14-3-3I (14-3-3 protein I), Plasmodium falciparum

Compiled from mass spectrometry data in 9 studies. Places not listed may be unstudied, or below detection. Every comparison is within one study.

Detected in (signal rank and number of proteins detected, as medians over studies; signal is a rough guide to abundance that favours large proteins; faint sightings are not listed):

- ookinetes  rank 6 of 1400 (1 study)
- stage V gametocytes  rank 9 of 2300 (1 study)
- cultured cells  rank 30 of 3500 (3 studies, 7 to 71)
- gametocytes  rank 34 of 3300 (2 studies, 24 to 44)
- asexual blood stage (Plasmodium falciparum with Homo sapiens)  rank 61 of 5900 (1 study)

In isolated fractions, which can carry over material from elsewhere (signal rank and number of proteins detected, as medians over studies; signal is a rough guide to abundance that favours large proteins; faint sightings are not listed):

- gametocytes, 45-60% sucrose fraction  rank 38 of 1700 (1 study)
- gametocytes, 25-35% sucrose fraction  rank 46 of 1600 (1 study)
- gametocytes, 35-45% sucrose fraction  rank 64 of 1700 (1 study)

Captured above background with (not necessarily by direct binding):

- PHD2-GFP pull-down vs control beads [GFP-trap pull-downs from nuclear extract of mixed-stage asexual Plasmodium falciparum 3D7 parasites]: 6.7× (n=4)
- BDP1-GFP pull-down vs control beads [GFP-trap pull-downs from nuclear extract of mixed-stage asexual Plasmodium falciparum 3D7 parasites]: 2.6× (n=4)
- PF3D7_0306100-GFP pull-down vs control beads [GFP-trap pull-downs from nuclear extract of mixed-stage asexual Plasmodium falciparum 3D7 parasites]: 2.7× (n=4)
- PF3D7_1225200-GFP pull-down vs control beads [GFP-trap pull-downs from nuclear extract of mixed-stage asexual Plasmodium falciparum 3D7 parasites]: 4.7× (n=4)
- PF3D7_1451200-GFP pull-down vs control beads [GFP-trap pull-downs from nuclear extract of mixed-stage asexual Plasmodium falciparum 3D7 parasites]: 4.8× (n=4)